== Defa29 (Alpha-defensin 29), Mus musculus ==

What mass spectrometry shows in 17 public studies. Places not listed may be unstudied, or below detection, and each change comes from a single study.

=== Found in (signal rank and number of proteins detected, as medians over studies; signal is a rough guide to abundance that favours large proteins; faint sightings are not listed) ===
Paneth cells (Mus musculus with Salmonella enterica) [#9 of 4600 (1 study)]
Paneth cells [#12 of 4600 (1 study)]
intestinal crypt (Paneth cell-enriched) [#20 of 1000 (1 study)]
colon contents [#7 of 21 (1 study)]
small intestine [#230 of 6900 (1 study)]
small intestine epithelium [#320 of 4200 (2 studies, 280 to 360)]
jejunum [#370 of 5400 (3 studies, 160 to 1400)]
intestinal organoids [#450 of 4600 (3 studies, 440 to 2800)]
intestine [#730 of 5300 (2 studies, 20 to 1400)]
intestinal smooth muscle [#500 of 960 (1 study)]
cecum [#1100 of 4200 (1 study)]

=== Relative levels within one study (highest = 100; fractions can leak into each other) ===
intestinal crypt (Paneth cell-enriched) 100, intestinal smooth muscle 7, intestinal villus 2

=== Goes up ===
oocytes isolated from mouse ovaries; postnatal day 5 vs day 2: quantified only in P5 (n=6)
oocytes isolated from mouse ovaries; postnatal day 15 vs day 10: 2.7-fold (n=6)

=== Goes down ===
duodenum of adult MCPT5WT x ST2f/f littermate control mice; Hpb infection (day 14) vs naive, in control mice: 6.4-fold (n=4)
duodenum of adult MCPT5Cre x ST2f/f mast cell ST2 conditional knockout mice; Hpb infection (day 14) vs naive, in mast cell ST2 cKO mice: 9.3-fold (n=4)
laser-microdissected crypts of the ileum of adult C57BL mice; alcohol-containing diet vs pair-fed control diet: 5.8-fold (n=7)
mini-gut organoids grown from mouse Lgr5+ intestinal stem cells in Matrigel; differentiated enterocyte-like state (Wnt inhibition with IWP-2) vs crypt-like state (Wnt stimulation with CHIR99021): 1.5-fold (n=3)
mini-gut organoids grown in Matrigel from mouse Lgr5+ intestinal stem cells; differentiated (Wnt inhibition, IWP-2) vs crypt-like (Wnt stimulation, CHIR99021): 1.6-fold (n=3)
small intestinal organoids from VillinCreER T2 Cdk8 flox/flox Cdk19 knockout mice; 4-OHT-induced Cdk8 deletion (Cdk8/19 knockout) vs ethanol vehicle: 1.9-fold (n=3)

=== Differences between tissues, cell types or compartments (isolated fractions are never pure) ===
laser-capture microdissected regions of mouse small intestine; crypt region (Paneth cell-enriched) vs villi: 61-fold higher (n=3)
laser-capture microdissected regions of mouse small intestine; crypt region (Paneth cell-enriched) vs smooth muscle: 15-fold higher (n=3)
Mus musculus; villi vs crypts, both pair-fed: 17-fold lower (n=7)
Mus musculus; Lgr5-high cells vs Lgr5-low cells: 17-fold higher (n=12)